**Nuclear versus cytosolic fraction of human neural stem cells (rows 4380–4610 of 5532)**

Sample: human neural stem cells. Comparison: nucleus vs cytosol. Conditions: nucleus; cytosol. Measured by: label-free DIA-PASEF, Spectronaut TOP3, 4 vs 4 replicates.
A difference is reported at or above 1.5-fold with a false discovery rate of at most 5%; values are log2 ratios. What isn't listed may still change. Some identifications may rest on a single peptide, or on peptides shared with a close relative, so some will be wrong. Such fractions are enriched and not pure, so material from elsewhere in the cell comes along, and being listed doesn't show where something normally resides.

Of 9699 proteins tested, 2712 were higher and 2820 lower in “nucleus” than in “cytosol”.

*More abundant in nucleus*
- GTF2H4, General transcription factor IIH subunit 4 [Q92759] [+0.9, 4/4 agree, q=0.001]
- MSMO1, Methylsterol monooxygenase 1 [Q15800] [+0.9, 4/4 agree, q=0.0004]
- USP47, Ubiquitin carboxyl-terminal hydrolase 47 [Q96K76] [+0.9, 4/4 agree, q=0.004]
- LRTM1, Leucine-rich repeat and transmembrane domain-containing protein 1 [Q9HBL6] [+0.9, 4/4 agree, q=0.006]
- SPCS1, Signal peptidase complex subunit 1 [Q9Y6A9] [+0.9, 4/4 agree, q=0.0009]
- NOL8, Nucleolar protein 8 [Q76FK4] [+0.9, 4/4 agree, q=0.03]
- ZNF548, Zinc finger protein 548 [Q8NEK5] [+0.9, 4/4 agree, q=0.01]
- PIGA, Phosphatidylinositol N-acetylglucosaminyltransferase subunit A [P37287] [+0.9, 4/4 agree, q=0.04]
- TSPAN2, Tetraspanin-2 [O60636] [+0.9, 4/4 agree, q=0.02]
- QKI, KH domain-containing RNA-binding protein QKI [Q96PU8] [+0.9, 4/4 agree, q=0.005]
- PPP2R3C, Serine/threonine-protein phosphatase 2A regulatory subunit B'' subunit gamma [Q969Q6] [+0.9, 4/4 agree, q=0.002]
- SNRNP25, U11/U12 small nuclear ribonucleoprotein 25 kDa protein [Q9BV90] [+0.9, 3/3 agree, q=0.05]
- CDKN2AIPNL, CDKN2AIP N-terminal-like protein [Q96HQ2] [+0.9, 4/4 agree, q=0.008]
- EPHB4, Ephrin type-B receptor 4 [P54760] [+0.9, 4/4 agree, q=0.002]
- RTF1, RNA polymerase-associated protein RTF1 homolog [Q92541] [+0.9, 4/4 agree, q=0.0007]
- PGRMC1, Membrane-associated progesterone receptor component 1 [O00264] [+0.9, 4/4 agree, q=0.0007]
- KLHL2, Kelch-like protein 2 [O95198] [+0.9, 4/4 agree, q=0.03]
- STIM2, Stromal interaction molecule 2 [Q9P246] [+0.9, 4/4 agree, q=0.004]
- SOAT1, Sterol O-acyltransferase 1 [P35610] [+0.9, 4/4 agree, q=0.007]
- LRRC1, Leucine-rich repeat-containing protein 1 [Q9BTT6] [+0.9, 4/4 agree, q=0.03]
- ANKRD6, Ankyrin repeat domain-containing protein 6 [Q9Y2G4] [+0.9, 2/2 agree, q=0.04]
- MTRF1, Peptide chain release factor 1, mitochondrial [O75570] [+0.9, 4/4 agree, q=0.004]
- TM2D3, TM2 domain-containing protein 3 [Q9BRN9] [+0.9, 4/4 agree, q=0.01]
- SETD1A, Histone-lysine N-methyltransferase SETD1A [O15047] [+0.9, 4/4 agree, q=0.04]
- SAC3D1, SAC3 domain-containing protein 1 [A6NKF1] [+0.9, 4/4 agree, q=0.004]
- NUP133, Nuclear pore complex protein Nup133 [Q8WUM0] [+0.9, 4/4 agree, q=0.02]
- PLEKHA4, Pleckstrin homology domain-containing family A member 4 [Q9H4M7] [+0.9, 4/4 agree, q=0.01]
- GNAZ, Guanine nucleotide-binding protein G(z) subunit alpha [P19086] [+0.9, 4/4 agree, q=0.02]
- SLC25A26, Mitochondrial S-adenosylmethionine carrier protein [Q70HW3] [+0.9, 3/3 agree, q=0.02]
- APH1A, Gamma-secretase subunit APH-1A [Q96BI3] [+0.9, 4/4 agree, q=0.001]
- ZDHHC4, Palmitoyltransferase ZDHHC4 [Q9NPG8] [+0.9, 4/4 agree, q=0.003]
- ARL15, ADP-ribosylation factor-like protein 15 [Q9NXU5] [+0.9, 4/4 agree, q=0.003]
- FBXL12, F-box/LRR-repeat protein 12 [Q9NXK8] [+0.9, 4/4 agree, q=0.01]
- RRP1B, Ribosomal RNA processing protein 1 homolog B [Q14684] [+0.9, 4/4 agree, q=0.004]
- ABT1, Activator of basal transcription 1 [Q9ULW3] [+0.9, 4/4 agree, q=0.006]
- DNAH3, Dynein axonemal heavy chain 3 [Q8TD57] [+0.9, 4/4 agree, q=0.006]
- MYO5C, Unconventional myosin-Vc [Q9NQX4] [+0.9, 4/4 agree, q=0.02]
- CCDC85B, Coiled-coil domain-containing protein 85B [Q15834] [+0.9, 4/4 agree, q=0.006]
- KPNA2, Importin subunit alpha-1 [P52292] [+0.9, 4/4 agree, q=0.004]
- TCTN2, Tectonic-2 [Q96GX1] [+0.9, 4/4 agree, q=0.009]
- CASK, Peripheral plasma membrane protein CASK [O14936] [+0.9, 4/4 agree, q=0.007]
- SF3B2, Splicing factor 3B subunit 2 [Q13435] [+0.9, 4/4 agree, q=0.001]
- SAP30, Histone deacetylase complex subunit SAP30 [O75446] [+0.9, 4/4 agree, q=0.01]
- CRELD1, Protein disulfide isomerase CRELD1 [Q96HD1] [+0.9, 4/4 agree, q=0.004]
- TMEM161B, Transmembrane protein 161B [Q8NDZ6] [+0.9, 4/4 agree, q=0.01]
- ANKRD46, Ankyrin repeat domain-containing protein 46 [Q86W74] [+0.9, 4/4 agree, q=0.002]
- CADPS2, Calcium-dependent secretion activator 2 [Q86UW7] [+0.9, 3/3 agree, q=0.008]
- CD46, Membrane cofactor protein [P15529] [+0.9, 4/4 agree, q=0.005]
- RBM26, RNA-binding protein 26 [Q5T8P6] [+0.9, 4/4 agree, q=0.002]
- SCAMP2, Secretory carrier-associated membrane protein 2 [O15127] [+0.9, 4/4 agree, q=0.004]
- RECQL4, ATP-dependent DNA helicase Q4 [O94761] [+0.9, 4/4 agree, q=0.003]
- CDKN2AIP, CDKN2A-interacting protein [Q9NXV6] [+0.9, 4/4 agree, q=0.03]
- EFNA5, Ephrin-A5 [P52803] [+0.9, 4/4 agree, q=0.01]
- SLC6A15, Sodium-dependent neutral amino acid transporter B(0)AT2 [Q9H2J7] [+0.9, 2/2 agree, q=0.03]
- SUPT7L, STAGA complex 65 subunit gamma [O94864] [+0.9, 4/4 agree, q=0.001]
- TPCN1, Two pore channel protein 1 [Q9ULQ1] [+0.9, 4/4 agree, q=0.005]
- RRP15, RRP15-like protein [Q9Y3B9] [+0.9, 4/4 agree, q=0.008]
- FAS, Tumor necrosis factor receptor superfamily member 6 [P25445] [+0.9, 4/4 agree, q=0.02]
- RAP2C, Ras-related protein Rap-2c [Q9Y3L5] [+0.9, 4/4 agree, q=0.003]
- MTG1, Mitochondrial ribosome-associated GTPase 1 [Q9BT17] [+0.9, 4/4 agree, q=0.003]
- PKN3, Serine/threonine-protein kinase N3 [Q6P5Z2] [+0.9, 4/4 agree, q=0.009]
- FBXO5, F-box only protein 5 [Q9UKT4] [+0.9, 4/4 agree, q=0.004]
- GPM6A, Neuronal membrane glycoprotein M6-a [P51674] [+0.9, 4/4 agree, q=0.003]
- SLC39A6, Zinc transporter ZIP6 [Q13433] [+0.9, 4/4 agree, q=0.007]
- SRSF6, Serine/arginine-rich splicing factor 6 [Q13247] [+0.9, 4/4 agree, q=0.02]
- CDIPT, CDP-diacylglycerol--inositol 3-phosphatidyltransferase [O14735] [+0.9, 4/4 agree, q=0.002]
- LZTS2, Leucine zipper putative tumor suppressor 2 [Q9BRK4] [+0.9, 4/4 agree, q=0.005]
- B9D1, B9 domain-containing protein 1 [Q9UPM9] [+0.9, 4/4 agree, q=0.008]
- HLA-A, HLA class I histocompatibility antigen, A alpha chain [P04439] [+0.8, 4/4 agree, q=0.003]
- BMP1, Bone morphogenetic protein 1 [P13497] [+0.8, 4/4 agree, q=0.02]
- GPALPP1, GPALPP motifs-containing protein 1 [Q8IXQ4] [+0.8, 4/4 agree, q=0.01]
- DHX37, Probable ATP-dependent RNA helicase DHX37 [Q8IY37] [+0.8, 4/4 agree, q=0.04]
- SDC1, Syndecan-1 [P18827] [+0.8, 4/4 agree, q=0.01]
- DGKE, Diacylglycerol kinase epsilon [P52429] [+0.8, 3/3 agree, q=0.01]
- EIF2S3, Eukaryotic translation initiation factor 2 subunit 3 [P41091] [+0.8, 4/4 agree, q=0.005]
- RERE, Arginine-glutamic acid dipeptide repeats protein [Q9P2R6] [+0.8, 4/4 agree, q=0.003]
- HACD4, Very-long-chain (3R)-3-hydroxyacyl-CoA dehydratase 4 [Q5VWC8] [+0.8, 4/4 agree, q=0.04]
- ATP9A, Probable phospholipid-transporting ATPase IIA [O75110] [+0.8, 4/4 agree, q=0.003]
- SMIM19, Small integral membrane protein 19 [Q96E16] [+0.8, 4/4 agree, q=0.05]
- ITCH, E3 ubiquitin-protein ligase Itchy homolog [Q96J02] [+0.8, 4/4 agree, q=0.03]
- CTDNEP1, CTD nuclear envelope phosphatase 1 [O95476] [+0.8, 4/4 agree, q=0.002]
- CMSS1, Protein CMSS1 [Q9BQ75] [+0.8, 4/4 agree, q=0.002]
- DDOST, Dolichyl-diphosphooligosaccharide--protein glycosyltransferase 48 kDa subunit [P39656] [+0.8, 4/4 agree, q=0.002]
- DAG1, Dystroglycan 1 [Q14118] [+0.8, 4/4 agree, q=0.006]
- ZHX2, Zinc fingers and homeoboxes protein 2 [Q9Y6X8] [+0.8, 4/4 agree, q=0.0009]
- GNG7, Guanine nucleotide-binding protein G(I)/G(S)/G(O) subunit gamma-7 [O60262] [+0.8, 4/4 agree, q=0.004]
- SLC41A3, Solute carrier family 41 member 3 [Q96GZ6] [+0.8, 4/4 agree, q=0.003]
- CENPM, Centromere protein M [Q9NSP4] [+0.8, 4/4 agree, q=0.007]
- ZNF624, Zinc finger protein 624 [Q9P2J8] [+0.8, 4/4 agree, q=0.02]
- TRIM59, Tripartite motif-containing protein 59 [Q8IWR1] [+0.8, 4/4 agree, q=0.002]
- TRIM46, Tripartite motif-containing protein 46 [Q7Z4K8] [+0.8, 4/4 agree, q=0.006]
- PPFIA1, Liprin-alpha-1 [Q13136] [+0.8, 4/4 agree, q=0.01]
- ZNF85, Zinc finger protein 85 [Q03923] [+0.8, 4/4 agree, q=0.01]
- SNAP23, Synaptosomal-associated protein 23 [O00161] [+0.8, 4/4 agree, q=0.001]
- RNPC3, RNA-binding region-containing protein 3 [Q96LT9] [+0.8, 4/4 agree, q=0.01]
- LYAR, Cell growth-regulating nucleolar protein [Q9NX58] [+0.8, 4/4 agree, q=0.003]
- CENPU, Centromere protein U [Q71F23] [+0.8, 4/4 agree, q=0.003]
- JUP, Junction plakoglobin [P14923] [+0.8, 4/4 agree, q=0.01]
- ZNF746, Zinc finger protein 746 [Q6NUN9] [+0.8, 4/4 agree, q=0.03]
- ADAM22, Disintegrin and metalloproteinase domain-containing protein 22 [Q9P0K1] [+0.8, 4/4 agree, q=0.003]
- CDIP1, Cell death-inducing p53-target protein 1 [Q9H305] [+0.8, 4/4 agree, q=0.008]
- LPCAT1, Lysophosphatidylcholine acyltransferase 1 [Q8NF37] [+0.8, 4/4 agree, q=0.002]
- EDNRB, Endothelin receptor type B [P24530] [+0.8, 4/4 agree, q=0.01]
- POLR2G, DNA-directed RNA polymerase II subunit RPB7 [P62487] [+0.8, 4/4 agree, q=0.02]
- LRIG2, Leucine-rich repeats and immunoglobulin-like domains protein 2 [O94898] [+0.8, 4/4 agree, q=0.02]
- TMEM169, Transmembrane protein 169 [Q96HH4] [+0.8, 4/4 agree, q=0.04]
- LDB2, LIM domain-binding protein 2 [O43679] [+0.8, 4/4 agree, q=0.009]
- ZBTB4, Zinc finger and BTB domain-containing protein 4 [Q9P1Z0] [+0.8, 4/4 agree, q=0.04]
- FAM171A2, Protein FAM171A2 [A8MVW0] [+0.8, 4/4 agree, q=0.006]
- RBM4B, RNA-binding protein 4B [Q9BQ04] [+0.8, 4/4 agree, q=0.006]
- HEPH, Hephaestin [Q9BQS7] [+0.8, 4/4 agree, q=0.003]
- POLR2B, DNA-directed RNA polymerase II subunit RPB2 [P30876] [+0.8, 4/4 agree, q=0.02]
- BORCS5, BLOC-1-related complex subunit 5 [Q969J3] [+0.8, 4/4 agree, q=0.0006]
- PACC1, Proton-activated chloride channel [Q9H813] [+0.8, 4/4 agree, q=0.01]
- ACVR1, Activin receptor type-1 [Q04771] [+0.8, 4/4 agree, q=0.005]

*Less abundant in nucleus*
- ACOX1, Peroxisomal acyl-coenzyme A oxidase 1 [Q15067] [-0.9, 4/4 agree, q=0.007]
- COQ3, Ubiquinone biosynthesis O-methyltransferase, mitochondrial [Q9NZJ6] [-0.9, 2/2 agree, q=0.01]
- AFAP1L2, Actin filament-associated protein 1-like 2 [Q8N4X5] [-0.9, 4/4 agree, q=0.01]
- TUBB, Tubulin beta chain [P07437] [-0.9, 4/4 agree, q=0.004]
- NAA10, N-alpha-acetyltransferase 10 [P41227] [-0.9, 4/4 agree, q=0.004]
- UVRAG, UV radiation resistance-associated gene protein [Q9P2Y5] [-0.9, 2/2 agree, q=0.03]
- TUT1, Speckle targeted PIP5K1A-regulated poly(A) polymerase [Q9H6E5] [-0.9, 4/4 agree, q=0.02]
- HS1BP3, HCLS1-binding protein 3 [Q53T59] [-0.9, 4/4 agree, q=0.002]
- LCMT2, tRNA wybutosine-synthesizing protein 4 [O60294] [-0.9, 4/4 agree, q=0.002]
- ANKHD1, Ankyrin repeat and KH domain-containing protein 1 [Q8IWZ3] [-0.9, 4/4 agree, q=0.003]
- MICALL1, MICAL-like protein 1 [Q8N3F8] [-0.9, 4/4 agree, q=0.004]
- FHL3, Four and a half LIM domains protein 3 [Q13643] [-0.9, 4/4 agree, q=0.005]
- SHC1, SHC-transforming protein 1 [P29353] [-0.9, 4/4 agree, q=0.003]
- MED30, Mediator of RNA polymerase II transcription subunit 30 [Q96HR3] [-0.9, 4/4 agree, q=0.002]
- NUDT12, NAD-capped RNA hydrolase NUDT12 [Q9BQG2] [-0.9, 4/4 agree, q=0.004]
- N4BP2, NEDD4-binding protein 2 [Q86UW6] [-0.9, 4/4 agree, q=0.0007]
- AJUBA, LIM domain-containing protein ajuba [Q96IF1] [-0.9, 4/4 agree, q=0.009]
- RPS9, Small ribosomal subunit protein uS4 [P46781] [-0.9, 4/4 agree, q=0.0004]
- KIAA0232, Uncharacterized protein KIAA0232 [Q92628] [-0.9, 4/4 agree, q=0.007]
- BECN1, Beclin-1 [Q14457] [-0.9, 4/4 agree, q=0.002]
- SH3RF1, E3 ubiquitin-protein ligase SH3RF1 [Q7Z6J0] [-0.9, 4/4 agree, q=0.02]
- MAN2C1, Alpha-mannosidase 2C1 [Q9NTJ4] [-0.9, 4/4 agree, q=0.002]
- BABAM1, BRISC and BRCA1-A complex member 1 [Q9NWV8] [-0.9, 4/4 agree, q=0.02]
- MBTPS2, Membrane-bound transcription factor site-2 protease [O43462] [-0.9, 3/3 agree, q=0.04]
- POLD1, DNA polymerase delta catalytic subunit [P28340] [-0.9, 4/4 agree, q=0.001]
- SLIRP, SRA stem-loop-interacting RNA-binding protein, mitochondrial [Q9GZT3] [-0.9, 4/4 agree, q=0.001]
- COPS6, COP9 signalosome complex subunit 6 [Q7L5N1] [-0.9, 4/4 agree, q=0.008]
- RPS20, Small ribosomal subunit protein uS10 [P60866] [-0.9, 4/4 agree, q=0.0006]
- TTK, Dual specificity protein kinase TTK [P33981] [-0.9, 4/4 agree, q=0.0008]
- GATD1, Glutamine amidotransferase-like class 1 domain-containing protein 1 [Q8NB37] [-0.9, 4/4 agree, q=0.004]
- HPS6, BLOC-2 complex member HPS6 [Q86YV9] [-0.9, 4/4 agree, q=0.0007]
- IQSEC1, IQ motif and SEC7 domain-containing protein 1 [Q6DN90] [-0.9, 4/4 agree, q=0.008]
- KIF13B, Kinesin-like protein KIF13B [Q9NQT8] [-0.9, 4/4 agree, q=0.009]
- NAA80, N-alpha-acetyltransferase 80 [Q93015] [-0.9, 2/2 agree, q=0.01]
- LARP4B, La-related protein 4B [Q92615] [-0.9, 4/4 agree, q=0.0006]
- ECD, Protein ecdysoneless homolog [O95905] [-0.9, 4/4 agree, q=0.002]
- NUDT16, U8 snoRNA-decapping enzyme [Q96DE0] [-0.9, 4/4 agree, q=0.01]
- TTC9C, Tetratricopeptide repeat protein 9C [Q8N5M4] [-0.9, 4/4 agree, q=0.02]
- FLYWCH2, FLYWCH family member 2 [Q96CP2] [-0.9, 4/4 agree, q=0.04]
- SRP72, Signal recognition particle subunit SRP72 [O76094] [-0.9, 4/4 agree, q=0.0007]
- SETD9, SET domain-containing protein 9 [Q8NE22] [-0.9, 4/4 agree, q=0.01]
- CASP9, Caspase-9 [P55211] [-0.9, 4/4 agree, q=0.01]
- ACBD7, Acyl-CoA-binding domain-containing protein 7 [Q8N6N7] [-0.9, 2/2 agree, q=0.02]
- MAPK3, Mitogen-activated protein kinase 3 [P27361] [-0.9, 4/4 agree, q=0.0008]
- UNC119B, Protein unc-119 homolog B [A6NIH7] [-0.9, 4/4 agree, q=0.0008]
- DTWD1, tRNA-uridine aminocarboxypropyltransferase 1 [Q8N5C7] [-0.9, 4/4 agree, q=0.001]
- ADSS1, Adenylosuccinate synthetase isozyme 1 [Q8N142] [-0.9, 4/4 agree, q=0.003]
- AGFG1, Arf-GAP domain and FG repeat-containing protein 1 [P52594] [-0.9, 4/4 agree, q=0.001]
- TRIP10, Cdc42-interacting protein 4 [Q15642] [-0.9, 4/4 agree, q=0.01]
- RMC1, Regulator of MON1-CCZ1 complex [Q96DM3] [-0.9, 4/4 agree, q=0.004]
- SRA1, Steroid receptor RNA activator 1 [Q9HD15] [-0.9, 4/4 agree, q=0.006]
- PCNA, Proliferating cell nuclear antigen [P12004] [-0.9, 4/4 agree, q=0.006]
- RALBP1, RalA-binding protein 1 [Q15311] [-0.9, 4/4 agree, q=0.002]
- FAM221A, Protein FAM221A [A4D161] [-0.9, 2/2 agree, q=0.04]
- TRUB1, Pseudouridylate synthase TRUB1 [Q8WWH5] [-0.9, 4/4 agree, q=0.003]
- HDAC8, Histone deacetylase 8 [Q9BY41] [-0.9, 4/4 agree, q=0.02]
- VPS13A, Intermembrane lipid transfer protein VPS13A [Q96RL7] [-0.9, 4/4 agree, q=0.003]
- TOMM5, Mitochondrial import receptor subunit TOM5 homolog [Q8N4H5] [-0.9, 4/4 agree, q=0.02]
- AFG3L2, Mitochondrial inner membrane m-AAA protease component AFG3L2 [Q9Y4W6] [-0.9, 4/4 agree, q=0.006]
- RARS2, Probable arginine--tRNA ligase, mitochondrial [Q5T160] [-0.9, 4/4 agree, q=0.003]
- WIPF1, WAS/WASL-interacting protein family member 1 [O43516] [-0.9, 4/4 agree, q=0.002]
- ATG16L1, Autophagy-related protein 16-1 [Q676U5] [-0.9, 4/4 agree, q=0.006]
- EIF4ENIF1, Eukaryotic translation initiation factor 4E transporter [Q9NRA8] [-0.9, 4/4 agree, q=0.02]
- SPG21, Maspardin [Q9NZD8] [-0.9, 4/4 agree, q=0.002]
- CDK7, Cyclin-dependent kinase 7 [P50613] [-0.9, 4/4 agree, q=0.02]
- MRPS10, Small ribosomal subunit protein uS10m [P82664] [-0.9, 4/4 agree, q=0.002]
- TRAPPC2L, Trafficking protein particle complex subunit 2-like protein [Q9UL33] [-0.9, 4/4 agree, q=0.003]
- PCYOX1L, Prenylcysteine oxidase 1-like [Q8NBM8] [-0.9, 4/4 agree, q=0.02]
- CNKSR2, Connector enhancer of kinase suppressor of ras 2 [Q8WXI2] [-0.9, 4/4 agree, q=0.004]
- CCDC8, Coiled-coil domain-containing protein 8 [Q9H0W5] [-0.9, 4/4 agree, q=0.003]
- RAF1, RAF proto-oncogene serine/threonine-protein kinase [P04049] [-0.9, 4/4 agree, q=0.004]
- MTERF3, Transcription termination factor 3, mitochondrial [Q96E29] [-0.9, 4/4 agree, q=0.007]
- TCEAL1, Transcription elongation factor A protein-like 1 [Q15170] [-0.9, 4/4 agree, q=0.01]
- KLHDC2, Kelch domain-containing protein 2 [Q9Y2U9] [-0.9, 4/4 agree, q=0.007]
- ZDHHC13, Palmitoyltransferase ZDHHC13 [Q8IUH4] [-0.9, 4/4 agree, q=0.006]
- EIF4A2, Eukaryotic initiation factor 4A-II [Q14240] [-0.9, 4/4 agree, q=0.02]
- VPS26B, Vacuolar protein sorting-associated protein 26B [Q4G0F5] [-0.9, 4/4 agree, q=0.002]
- FHIP2A, FHF complex subunit HOOK interacting protein 2A [Q5W0V3] [-0.9, 4/4 agree, q=0.01]
- ARHGEF9, Rho guanine nucleotide exchange factor 9 [O43307] [-0.9, 4/4 agree, q=0.009]
- ANKRD17, Ankyrin repeat domain-containing protein 17 [O75179] [-0.9, 4/4 agree, q=0.01]
- TES, Testin [Q9UGI8] [-0.9, 4/4 agree, q=0.01]
- FBXO3, F-box only protein 3 [Q9UK99] [-0.9, 4/4 agree, q=0.005]
- KIF1B, Kinesin-like protein KIF1B [O60333] [-0.9, 4/4 agree, q=0.008]
- ZBED1, E3 SUMO-protein ligase ZBED1 [O96006] [-0.9, 4/4 agree, q=0.007]
- MRPL35, Large ribosomal subunit protein bL35m [Q9NZE8] [-0.9, 4/4 agree, q=0.003]
- NDUFB11, NADH dehydrogenase [ubiquinone] 1 beta subcomplex subunit 11, mitochondrial [Q9NX14] [-0.9, 4/4 agree, q=0.01]
- PABPC1, Polyadenylate-binding protein 1 [P11940] [-0.9, 4/4 agree, q=0.002]
- HEATR3, HEAT repeat-containing protein 3 [Q7Z4Q2] [-0.9, 4/4 agree, q=0.001]
- ABITRAM, Protein Abitram [Q9NX38] [-0.9, 3/3 agree, q=0.009]
- STK4, Serine/threonine-protein kinase 4 [Q13043] [-0.9, 4/4 agree, q=0.01]
- XRCC3, DNA repair protein XRCC3 [O43542] [-0.9, 3/3 agree, q=0.02]
- SPC24, Kinetochore protein Spc24 [Q8NBT2] [-0.9, 4/4 agree, q=0.007]
- P4HTM, Transmembrane prolyl 4-hydroxylase [Q9NXG6] [-0.9, 4/4 agree, q=0.002]
- SMPD1, Sphingomyelin phosphodiesterase [P17405] [-0.9, 4/4 agree, q=0.007]
- B3GLCT, Beta-1,3-glucosyltransferase [Q6Y288] [-0.9, 4/4 agree, q=0.007]
- EHD3, EH domain-containing protein 3 [Q9NZN3] [-0.9, 4/4 agree, q=0.01]
- COPS8, COP9 signalosome complex subunit 8 [Q99627] [-0.9, 4/4 agree, q=0.004]
- ZNF501, Zinc finger protein 501 [Q96CX3] [-0.9, 4/4 agree, q=0.008]
- BCAR3, Breast cancer anti-estrogen resistance protein 3 [O75815] [-0.9, 3/3 agree, q=0.01]
- UNC119, Protein unc-119 homolog A [Q13432] [-0.9, 4/4 agree, q=0.01]
- PCCA, Propionyl-CoA carboxylase alpha chain, mitochondrial [P05165] [-0.9, 4/4 agree, q=0.02]
- CASC3, Protein CASC3 [O15234] [-0.9, 4/4 agree, q=0.004]
- RNF126, E3 ubiquitin-protein ligase RNF126 [Q9BV68] [-0.9, 4/4 agree, q=0.008]
- KDM3B, Lysine-specific demethylase 3B [Q7LBC6] [-0.9, 4/4 agree, q=0.003]
- UCK1, Uridine-cytidine kinase 1 [Q9HA47] [-0.9, 4/4 agree, q=0.007]
- ERAL1, GTPase Era, mitochondrial [O75616] [-0.9, 4/4 agree, q=0.0009]
- MTMR2, Phosphatidylinositol-3,5-bisphosphate 3-phosphatase MTMR2 [Q13614] [-0.9, 4/4 agree, q=0.001]
- KIF3A, Kinesin-like protein KIF3A [Q9Y496] [-0.9, 4/4 agree, q=0.002]
- SEC24B, Protein transport protein Sec24B [O95487] [-0.9, 4/4 agree, q=0.002]
- SEPTIN10, Septin-10 [Q9P0V9] [-0.9, 4/4 agree, q=0.01]
- UGGT1, UDP-glucose:glycoprotein glucosyltransferase 1 [Q9NYU2] [-0.9, 4/4 agree, q=0.02]
- FARSB, Phenylalanine--tRNA ligase beta subunit [Q9NSD9] [-0.9, 4/4 agree, q=0.001]
- PIP4K2A, Phosphatidylinositol 5-phosphate 4-kinase type-2 alpha [P48426] [-0.9, 4/4 agree, q=0.02]
- ALG11, GDP-Man:Man(3)GlcNAc(2)-PP-Dol alpha-1,2-mannosyltransferase [Q2TAA5] [-0.9, 4/4 agree, q=0.004]
- MRPL55, Large ribosomal subunit protein mL55 [Q7Z7F7] [-0.9, 4/4 agree, q=0.007]
- MPI, Mannose-6-phosphate isomerase [P34949] [-0.9, 4/4 agree, q=0.008]